Title: Indole-3-acetic acid-amido synthetase GH3.17 (GH3.17) in Arabidopsis thaliana

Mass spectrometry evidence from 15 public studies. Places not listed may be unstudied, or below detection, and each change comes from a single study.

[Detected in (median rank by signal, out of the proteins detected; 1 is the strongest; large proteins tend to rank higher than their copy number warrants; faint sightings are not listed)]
• root	no. 1200 of 5700 (6 studies, 310 to 2400)
• seedling	no. 2300 of 6000 (6 studies, 880 to 3800)
• whole plant	no. 2300 of 4800 (2 studies, 2100 to 2500)
• shoot	no. 2900 of 6100 (2 studies, 2200 to 3500)

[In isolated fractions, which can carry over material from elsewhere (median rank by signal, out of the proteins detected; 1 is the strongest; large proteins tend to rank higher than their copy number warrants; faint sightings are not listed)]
• hypocotyl, cytosol	no. 500 of 2900 (1 study)

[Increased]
• whole Arabidopsis thaliana plants | var1-1 mutant vs wild type, under cold stress at 12 °C | 1.7x (n=3)
• Arabidopsis thaliana Col-0 plants | carbon starvation vs control with carbon | 1.7x (n=4)
• Arabidopsis thaliana Col-0 plants | nitrogen starvation vs control with nitrogen | 3x (n=4)
• Arabidopsis thaliana plants | carbon starvation vs control with carbon, in atg5 knockout | 1.5x (n=4)
• Arabidopsis thaliana plants | nitrogen starvation vs control with nitrogen, in atg5 knockout | 3.3x (n=4); this study has 2 more such comparisons